## Zymomonas mobilis rplJ Large ribosomal subunit protein uL10

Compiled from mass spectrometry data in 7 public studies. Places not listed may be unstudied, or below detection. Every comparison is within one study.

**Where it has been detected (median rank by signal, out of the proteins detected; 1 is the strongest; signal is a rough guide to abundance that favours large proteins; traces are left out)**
* cultured cells	#85 of 1500 (7 studies, 34 to 180)

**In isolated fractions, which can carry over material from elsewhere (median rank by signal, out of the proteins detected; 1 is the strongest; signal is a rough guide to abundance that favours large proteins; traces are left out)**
* cultured cells, culture medium	#72 of 1200 (1 study)

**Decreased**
* cell pellets of Zymomonas mobilis ZM4 expressing Caulobacter crescentus glycosyl hydrolase GH3 | cellobiose-adapted growth vs glucose growth | 3.4× (n=3)
* cell pellets of Zymomonas mobilis ZM4 expressing Caulobacter crescentus glycosyl hydrolase GH3 | sucrose-adapted growth vs glucose growth | 1.6× (n=3)
* extracellular fraction (culture supernatant) of Zymomonas mobilis ZM4 expressing Caulobacter crescentus glycosyl hydrolase GH3 | cellobiose-adapted growth vs glucose growth | 2.8× (n=3)
* Zymomonas mobilis ZM4 cells grown in rich medium with glucose | aerobic vs anaerobic growth, rich medium, stationary phase | 1.9× (n=3)